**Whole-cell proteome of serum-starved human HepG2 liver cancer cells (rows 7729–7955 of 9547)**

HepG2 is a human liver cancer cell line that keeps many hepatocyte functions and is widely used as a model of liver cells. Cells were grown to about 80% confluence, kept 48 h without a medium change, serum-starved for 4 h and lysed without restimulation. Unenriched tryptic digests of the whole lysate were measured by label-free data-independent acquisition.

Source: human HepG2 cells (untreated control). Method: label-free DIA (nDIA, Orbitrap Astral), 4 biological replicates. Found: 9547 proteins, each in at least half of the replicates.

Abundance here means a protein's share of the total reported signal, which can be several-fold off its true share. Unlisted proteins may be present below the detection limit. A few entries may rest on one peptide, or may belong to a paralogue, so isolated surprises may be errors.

7729. CDIN1 (CDAN1-interacting nuclease 1) [Q9Y2V0]	4.2 ppm
7730. WDR83 (WD repeat domain-containing protein 83) [Q9BRX9]	4.2 ppm
7731. FZR1 (Fizzy-related protein homolog) [Q9UM11]	4.2 ppm
7732. KBTBD4 (Kelch repeat and BTB domain-containing protein 4) [Q9NVX7]	4.2 ppm
7733. MINDY1 (Ubiquitin carboxyl-terminal hydrolase MINDY-1) [Q8N5J2]	4.2 ppm
7734. TBC1D25 (TBC1 domain family member 25) [Q3MII6]	4.2 ppm
7735. C2CD2L (Phospholipid transfer protein C2CD2L) [O14523]	4.2 ppm
7736. TFR2 (Transferrin receptor protein 2) [Q9UP52]	4.2 ppm
7737. CENPK (Centromere protein K) [Q9BS16]	4.2 ppm
7738. GKAP1 (G kinase-anchoring protein 1) [Q5VSY0]	4.2 ppm
7739. ZRANB3 (DNA annealing helicase and endonuclease ZRANB3) [Q5FWF4]	4.2 ppm
7740. CFAP410 (Cilia- and flagella-associated protein 410) [O43822]	4.2 ppm
7741. FANCA (Fanconi anemia group A protein) [O15360]	4.2 ppm
7742. NDFIP1 (NEDD4 family-interacting protein 1) [Q9BT67]	4.2 ppm
7743. IFT172 (Intraflagellar transport protein 172 homolog) [Q9UG01]	4.2 ppm
7744. DYNLT3 (Dynein light chain Tctex-type 3) [P51808]	4.2 ppm
7745. CARMIL2 (Capping protein, Arp2/3 and myosin-I linker protein 2) [Q6F5E8]	4.2 ppm
7746. NFIX (Nuclear factor 1 X-type) [Q14938]	4.2 ppm
7747. PHF1 (PHD finger protein 1) [O43189]	4.2 ppm
7748. SLC2A2 (Solute carrier family 2, facilitated glucose transporter member 2) [P11168]	4.2 ppm
7749. SETD1B (Histone-lysine N-methyltransferase SETD1B) [Q9UPS6]	4.2 ppm
7750. SCAPER (S phase cyclin A-associated protein in the endoplasmic reticulum) [Q9BY12]	4.2 ppm
7751. CFAP36 (Cilia- and flagella-associated protein 36) [Q96G28]	4.2 ppm
7752. FAM83D (Protein FAM83D) [Q9H4H8]	4.2 ppm
7753. MSRB3 (Methionine-R-sulfoxide reductase B3) [Q8IXL7]	4.2 ppm
7754. IL4R (Interleukin-4 receptor subunit alpha) [P24394]	4.2 ppm
7755. CDS1 (Phosphatidate cytidylyltransferase 1) [Q92903]	4.2 ppm
7756. LENG9 (Leukocyte receptor cluster member 9) [Q96B70]	4.2 ppm
7757. MSI1 (RNA-binding protein Musashi homolog 1) [O43347]	4.2 ppm
7758. ING4 (Inhibitor of growth protein 4) [Q9UNL4]	4.2 ppm
7759. HMGN2 (Non-histone chromosomal protein HMG-17) [P05204]	4.2 ppm
7760. TMEM39A (Transmembrane protein 39A) [Q9NV64]	4.2 ppm
7761. ARL14EP (ARL14 effector protein) [Q8N8R7]	4.2 ppm
7762. MAP1A (Microtubule-associated protein 1A) [P78559]	4.2 ppm
7763. RBL2 (Retinoblastoma-like protein 2) [Q08999]	4.2 ppm
7764. DCDC2 (Doublecortin domain-containing protein 2) [Q9UHG0]	4.2 ppm
7765. CERS1 (Ceramide synthase 1) [P27544]	4.2 ppm
7766. DEPDC5 (GATOR1 complex protein DEPDC5) [O75140]	4.2 ppm
7767. PANX1 (Pannexin-1) [Q96RD7]	4.2 ppm
7768. PRR11 (Proline-rich protein 11) [Q96HE9]	4.2 ppm
7769. IFIT1 (Antiviral innate immune response effector IFIT1) [P09914]	4.1 ppm
7770. PJA1 (E3 ubiquitin-protein ligase Praja-1) [Q8NG27]	4.1 ppm
7771. CYP2U1 (Cytochrome P450 2U1) [Q7Z449]	4.1 ppm
7772. MIER3 (Mesoderm induction early response protein 3) [Q7Z3K6]	4.1 ppm
7773. CIB1 (Calcium and integrin-binding protein 1) [Q99828]	4.1 ppm
7774. ICE2 (Little elongation complex subunit 2) [Q659A1]	4.1 ppm
7775. ETS2 (Protein C-ets-2) [P15036]	4.1 ppm
7776. JRKL (Jerky protein homolog-like) [Q9Y4A0]	4.1 ppm
7777. PITX2 (Pituitary homeobox 2) [Q99697]	4.1 ppm
7778. NAT8 (N-acetyltransferase 8) [Q9UHE5]	4.1 ppm
7779. FBH1 (F-box DNA helicase 1) [Q8NFZ0]	4.1 ppm
7780. WASF3 (Actin-binding protein WASF3) [Q9UPY6]	4.1 ppm
7781. MEF2D (Myocyte-specific enhancer factor 2D) [Q14814]	4.1 ppm
7782. SLC19A3 (Thiamine transporter 2) [Q9BZV2]	4.1 ppm
7783. TEDC2 (Tubulin epsilon and delta complex protein 2) [Q7L2K0]	4.1 ppm
7784. IFT52 (Intraflagellar transport protein 52 homolog) [Q9Y366]	4.1 ppm
7785. TBC1D16 (TBC1 domain family member 16) [Q8TBP0]	4.1 ppm
7786. SLC25A16 (Solute carrier family 25 member 16) [P16260]	4.1 ppm
7787. NRIP1 (Nuclear receptor-interacting protein 1) [P48552]	4.1 ppm
7788. ASAH2 (Neutral ceramidase) [Q9NR71]	4.1 ppm
7789. IL13RA1 (Interleukin-13 receptor subunit alpha-1) [P78552]	4.1 ppm
7790. WDR53 (WD repeat-containing protein 53) [Q7Z5U6]	4.1 ppm
7791. TMEM37 (Voltage-dependent calcium channel gamma-like subunit) [Q8WXS4]	4.1 ppm
7792. SLC39A5 (Zinc transporter ZIP5) [Q6ZMH5]	4.1 ppm
7793. ARSK (Arylsulfatase K) [Q6UWY0]	4.1 ppm
7794. ZHX3 (Zinc fingers and homeoboxes protein 3) [Q9H4I2]	4.1 ppm
7795. TFE3 (Transcription factor E3) [P19532]	4.1 ppm
7796. MBP (Myelin basic protein) [P02686]	4.1 ppm
7797. PPP1R12B (Protein phosphatase 1 regulatory subunit 12B) [O60237]	4.1 ppm
7798. ZBTB9 (Zinc finger and BTB domain-containing protein 9) [Q96C00]	4.1 ppm
7799. BRCA1 (Breast cancer type 1 susceptibility protein) [P38398]	4.1 ppm
7800. MYO1A (Unconventional myosin-Ia) [Q9UBC5]	4.1 ppm
7801. DENND2B (DENN domain-containing protein 2B) [P78524]	4.1 ppm
7802. TULP3 (Tubby-related protein 3) [O75386]	4.1 ppm
7803. CCDC167 (Coiled-coil domain-containing protein 167) [Q9P0B6]	4.1 ppm
7804. FOSL1 (Fos-related antigen 1) [P15407]	4.1 ppm
7805. APLF (Aprataxin and PNK-like factor) [Q8IW19]	4.1 ppm
7806. SUSD6 (Sushi domain-containing protein 6) [Q92537]	4 ppm
7807. CNKSR1 (Connector enhancer of kinase suppressor of ras 1) [Q969H4]	4 ppm
7808. TXNL4B (Thioredoxin-like protein 4B) [Q9NX01]	4 ppm
7809. BORCS8 (BLOC-1-related complex subunit 8) [Q96FH0]	4 ppm
7810. CEP20 (Centrosomal protein 20) [Q96NB1]	4 ppm
7811. TERF1 (Telomeric repeat-binding factor 1) [P54274]	4 ppm
7812. PLCXD1 (PI-PLC X domain-containing protein 1) [Q9NUJ7]	4 ppm
7813. SMIM11 (Small integral membrane protein 11) [P58511]	4 ppm
7814. USP30 (Ubiquitin carboxyl-terminal hydrolase 30) [Q70CQ3]	4 ppm
7815. DGKK (Diacylglycerol kinase kappa) [Q5KSL6]	4 ppm
7816. ZNF511 (Zinc finger protein 511) [Q8NB15]	4 ppm
7817. HYAL1 (Hyaluronidase-1) [Q12794]	4 ppm
7818. SIX4 (Homeobox protein SIX4) [Q9UIU6]	4 ppm
7819. PHLPP1 (PH domain leucine-rich repeat-containing protein phosphatase 1) [O60346]	4 ppm
7820. ZCCHC2 (Zinc finger CCHC domain-containing protein 2) [Q9C0B9]	4 ppm
7821. CYP2J2 (Cytochrome P450 2J2) [P51589]	4 ppm
7822. NXT2 (NTF2-related export protein 2) [Q9NPJ8]	4 ppm
7823. ALKBH1 (Nucleic acid dioxygenase ALKBH1) [Q13686]	4 ppm
7824. N4BP2L1 (NEDD4-binding protein 2-like 1) [Q5TBK1]	4 ppm
7825. JAG1 (Protein jagged-1) [P78504]	4 ppm
7826. KLHL5 (Kelch-like protein 5) [Q96PQ7]	4 ppm
7827. EEF1AKMT1 (EEF1A lysine methyltransferase 1) [Q8WVE0]	4 ppm
7828. BTBD1 (BTB/POZ domain-containing protein 1) [Q9H0C5]	4 ppm
7829. NOCT (Nocturnin) [Q9UK39]	4 ppm
7830. ST7L (Suppressor of tumorigenicity 7 protein-like) [Q8TDW4]	4 ppm
7831. ERP27 (Endoplasmic reticulum resident protein 27) [Q96DN0]	4 ppm
7832. UBE2D1 (Ubiquitin-conjugating enzyme E2 D1) [P51668]	4 ppm
7833. POLI (DNA polymerase iota) [Q9UNA4]	4 ppm
7834. SLC25A33 (Solute carrier family 25 member 33) [Q9BSK2]	4 ppm
7835. ZNF267 (Zinc finger protein 267) [Q14586]	4 ppm
7836. SRGAP1 (SLIT-ROBO Rho GTPase-activating protein 1) [Q7Z6B7]	4 ppm
7837. TRPM7 (Transient receptor potential cation channel subfamily M member 7) [Q96QT4]	4 ppm
7838. PACC1 (Proton-activated chloride channel) [Q9H813]	4 ppm
7839. MTMR3 (Phosphatidylinositol-3,5-bisphosphate 3-phosphatase MTMR3) [Q13615]	4 ppm
7840. MAP3K11 (Mitogen-activated protein kinase kinase kinase 11) [Q16584]	4 ppm
7841. TRIM37 (E3 ubiquitin-protein ligase TRIM37) [O94972]	4 ppm
7842. CREB3L3 (Cyclic AMP-responsive element-binding protein 3-like protein 3) [Q68CJ9]	4 ppm
7843. FAM151A (Protein FAM151A) [Q8WW52]	4 ppm
7844. DGKE (Diacylglycerol kinase epsilon) [P52429]	4 ppm
7845. RNF168 (E3 ubiquitin-protein ligase RNF168) [Q8IYW5]	4 ppm
7846. G2E3 (G2/M phase-specific E3 ubiquitin-protein ligase) [Q7L622]	4 ppm
7847. BEND7 (BEN domain-containing protein 7) [Q8N7W2]	4 ppm
7848. TEDC1 (Tubulin epsilon and delta complex protein 1) [Q86SX3]	4 ppm
7849. CHKB (Choline/ethanolamine kinase) [Q9Y259]	4 ppm
7850. CEP350 (Centrosome-associated protein 350) [Q5VT06]	4 ppm
7851. COQ10A (Coenzyme Q-binding protein COQ10 homolog A, mitochondrial) [Q96MF6]	3.9 ppm
7852. MBD4 (Methyl-CpG-binding domain protein 4) [O95243]	3.9 ppm
7853. TPCN1 (Two pore channel protein 1) [Q9ULQ1]	3.9 ppm
7854. DEF8 (Differentially expressed in FDCP 8 homolog) [Q6ZN54]	3.9 ppm
7855. TNRC6A (Trinucleotide repeat-containing gene 6A protein) [Q8NDV7]	3.9 ppm
7856. CEP120 (Centrosomal protein of 120 kDa) [Q8N960]	3.9 ppm
7857. TRIM72 (Tripartite motif-containing protein 72) [Q6ZMU5]	3.9 ppm
7858. MLLT3 (Protein AF-9) [P42568]	3.9 ppm
7859. TMEM127 (Transmembrane protein 127) [O75204]	3.9 ppm
7860. KANSL3 (KAT8 regulatory NSL complex subunit 3) [Q9P2N6]	3.9 ppm
7861. SMO (Protein smoothened) [Q99835]	3.9 ppm
7862. YJU2B (Probable splicing factor YJU2B) [P13994]	3.9 ppm
7863. MT-ND6 (NADH-ubiquinone oxidoreductase chain 6) [P03923]	3.9 ppm
7864. CSGALNACT2 (Chondroitin sulfate N-acetylgalactosaminyltransferase 2) [Q8N6G5]	3.9 ppm
7865. ZBTB4 (Zinc finger and BTB domain-containing protein 4) [Q9P1Z0]	3.9 ppm
7866. CKS2 (Cyclin-dependent kinases regulatory subunit 2) [P33552]	3.9 ppm
7867. PDCD7 (Programmed cell death protein 7) [Q8N8D1]	3.9 ppm
7868. PLXNA4 (Plexin-A4) [Q9HCM2]	3.9 ppm
7869. C6orf136 (Uncharacterized protein C6orf136) [Q5SQH8]	3.9 ppm
7870. FREM1 (FRAS1-related extracellular matrix protein 1) [Q5H8C1]	3.9 ppm
7871. SMTN (Smoothelin) [P53814]	3.9 ppm
7872. SARG (Specifically androgen-regulated gene protein) [Q9BW04]	3.9 ppm
7873. CTC1 (CST complex subunit CTC1) [Q2NKJ3]	3.9 ppm
7874. TM2D3 (TM2 domain-containing protein 3) [Q9BRN9]	3.9 ppm
7875. DNMT3B (DNA (cytosine-5)-methyltransferase 3B) [Q9UBC3]	3.9 ppm
7876. BUB1 (Mitotic checkpoint serine/threonine-protein kinase BUB1) [O43683]	3.9 ppm
7877. TBX2 (T-box transcription factor TBX2) [Q13207]	3.9 ppm
7878. ZKSCAN1 (Zinc finger protein with KRAB and SCAN domains 1) [P17029]	3.9 ppm
7879. ST3GAL2 (CMP-N-acetylneuraminate-beta-galactosamide-alpha-2,3-sialyltransferase 2) [Q16842]	3.9 ppm
7880. PHF12 (PHD finger protein 12) [Q96QT6]	3.9 ppm
7881. SOS2 (Son of sevenless homolog 2) [Q07890]	3.9 ppm
7882. FAM193A (Protein FAM193A) [P78312]	3.9 ppm
7883. LCOR (Ligand-dependent corepressor) [Q96JN0]	3.8 ppm
7884. SGCE (Epsilon-sarcoglycan) [O43556]	3.8 ppm
7885. CDK2AP1 (Cyclin-dependent kinase 2-associated protein 1) [O14519]	3.8 ppm
7886. IFT20 (Intraflagellar transport protein 20 homolog) [Q8IY31]	3.8 ppm
7887. SLC47A1 (Multidrug and toxin extrusion protein 1) [Q96FL8]	3.8 ppm
7888. LIMCH1 (LIM and calponin homology domains-containing protein 1) [Q9UPQ0]	3.8 ppm
7889. GTF2IRD1 (General transcription factor II-I repeat domain-containing protein 1) [Q9UHL9]	3.8 ppm
7890. BMPR1A (Bone morphogenetic protein receptor type-1A) [P36894]	3.8 ppm
7891. PBLD (Phenazine biosynthesis-like domain-containing protein) [P30039]	3.8 ppm
7892. DUSP14 (Dual specificity protein phosphatase 14) [O95147]	3.8 ppm
7893. SLC26A1 (Sulfate anion transporter 1) [Q9H2B4]	3.8 ppm
7894. ACVR1B (Activin receptor type-1B) [P36896]	3.8 ppm
7895. PGBD3 (PiggyBac transposable element-derived protein 3) [Q8N328]	3.8 ppm
7896. GPATCH2L (G patch domain-containing protein 2-like) [Q9NWQ4]	3.8 ppm
7897. HVCN1 (Voltage-gated hydrogen channel 1) [Q96D96]	3.8 ppm
7898. GPT (Alanine aminotransferase 1) [P24298]	3.8 ppm
7899. OGG1 (N-glycosylase/DNA lyase) [O15527]	3.8 ppm
7900. ATG4C (Cysteine protease ATG4C) [Q96DT6]	3.8 ppm
7901. SLC2A4RG (SLC2A4 regulator) [Q9NR83]	3.8 ppm
7902. KIF7 (Kinesin-like protein KIF7) [Q2M1P5]	3.8 ppm
7903. CEP78 (Centrosomal protein of 78 kDa) [Q5JTW2]	3.8 ppm
7904. FNIP1 (Folliculin-interacting protein 1) [Q8TF40]	3.8 ppm
7905. MIER2 (Mesoderm induction early response protein 2) [Q8N344]	3.8 ppm
7906. ATP13A2 (Polyamine-transporting ATPase 13A2) [Q9NQ11]	3.8 ppm
7907. BAZ2B (Bromodomain adjacent to zinc finger domain protein 2B) [Q9UIF8]	3.8 ppm
7908. TAF1D (TATA box-binding protein-associated factor RNA polymerase I subunit D) [Q9H5J8]	3.8 ppm
7909. TMEM260 (Protein O-mannosyl-transferase TMEM260) [Q9NX78]	3.8 ppm
7910. PTPRN2 (Receptor-type tyrosine-protein phosphatase N2) [Q92932]	3.8 ppm
7911. MTMR4 (Phosphatidylinositol-3,5-bisphosphate 3-phosphatase MTMR4) [Q9NYA4]	3.8 ppm
7912. MANSC1 (MANSC domain-containing protein 1) [Q9H8J5]	3.8 ppm
7913. ADGRL2 (Adhesion G protein-coupled receptor L2) [O95490]	3.8 ppm
7914. RASSF1 (Ras association domain-containing protein 1) [Q9NS23]	3.8 ppm
7915. IFT70A (Intraflagellar transport protein 70A) [Q86WT1]	3.8 ppm
7916. RTL8B (Retrotransposon Gag-like protein 8B) [Q17RB0]	3.8 ppm
7917. KRT2 (Keratin, type II cytoskeletal 2 epidermal) [P35908]	3.8 ppm
7918. TMEM278 (Transmembrane protein 278) [A6NKF7]	3.8 ppm
7919. MFSD14A (Hippocampus abundant transcript 1 protein) [Q96MC6]	3.8 ppm
7920. AASDH (Beta-alanine-activating enzyme) [Q4L235]	3.8 ppm
7921. EDEM1 (ER degradation-enhancing alpha-mannosidase-like protein 1) [Q92611]	3.8 ppm
7922. ELF3 (ETS-related transcription factor Elf-3) [P78545]	3.8 ppm
7923. FOXA2 (Hepatocyte nuclear factor 3-beta) [Q9Y261]	3.8 ppm
7924. ADGRA3 (Adhesion G protein-coupled receptor A3) [Q8IWK6]	3.8 ppm
7925. PIP4P2 (Type 2 phosphatidylinositol 4,5-bisphosphate 4-phosphatase) [Q8N4L2]	3.8 ppm
7926. WDR76 (WD repeat-containing protein 76) [Q9H967]	3.8 ppm
7927. SHROOM2 (Protein Shroom2) [Q13796]	3.8 ppm
7928. ASB7 (Ankyrin repeat and SOCS box protein 7) [Q9H672]	3.8 ppm
7929. LIPG (Endothelial lipase) [Q9Y5X9]	3.8 ppm
7930. CAMK2N1 (Calcium/calmodulin-dependent protein kinase II inhibitor 1) [Q7Z7J9]	3.8 ppm
7931. DHX32 (Putative pre-mRNA-splicing factor ATP-dependent RNA helicase DHX32) [Q7L7V1]	3.8 ppm
7932. SKA3 (Spindle and kinetochore-associated protein 3) [Q8IX90]	3.8 ppm
7933. PRR14L (Protein PRR14L) [Q5THK1]	3.8 ppm
7934. CENPO (Centromere protein O) [Q9BU64]	3.7 ppm
7935. MTRES1 (Mitochondrial transcription rescue factor 1) [Q9P0P8]	3.7 ppm
7936. LRIG1 (Leucine-rich repeats and immunoglobulin-like domains protein 1) [Q96JA1]	3.7 ppm
7937. RRAGA (Ras-related GTP-binding protein A) [Q7L523]	3.7 ppm
7938. ARMCX5 (Armadillo repeat-containing X-linked protein 5) [Q6P1M9]	3.7 ppm
7939. TIGD2 (Tigger transposable element-derived protein 2) [Q4W5G0]	3.7 ppm
7940. TSTD2 (Thiosulfate sulfurtransferase/rhodanese-like domain-containing protein 2) [Q5T7W7]	3.7 ppm
7941. EVI5 (Ecotropic viral integration site 5 protein homolog) [O60447]	3.7 ppm
7942. PRR12 (Proline-rich protein 12) [Q9ULL5]	3.7 ppm
7943. ZCCHC7 (Zinc finger CCHC domain-containing protein 7) [Q8N3Z6]	3.7 ppm
7944. BLM (RecQ-like DNA helicase BLM) [P54132]	3.7 ppm
7945. TUBE1 (Tubulin epsilon chain) [Q9UJT0]	3.7 ppm
7946. FCHSD1 (F-BAR and double SH3 domains protein 1) [Q86WN1]	3.7 ppm
7947. TCTN3 (Tectonic-3) [Q6NUS6]	3.7 ppm
7948. DCAF6 (DDB1- and CUL4-associated factor 6) [Q58WW2]	3.7 ppm
7949. VPS35L (VPS35 endosomal protein-sorting factor-like) [Q7Z3J2]	3.7 ppm
7950. GYG2 (Glycogenin-2) [O15488]	3.7 ppm
7951. ANKS4B (Ankyrin repeat and SAM domain-containing protein 4B) [Q8N8V4]	3.7 ppm
7952. LZTS2 (Leucine zipper putative tumor suppressor 2) [Q9BRK4]	3.7 ppm
7953. ACTA1 (Actin, alpha skeletal muscle) [P68133]	3.7 ppm
7954. PSMC3IP (Homologous-pairing protein 2 homolog) [Q9P2W1]	3.7 ppm
7955. CCDC186 (Coiled-coil domain-containing protein 186) [Q7Z3E2]	3.7 ppm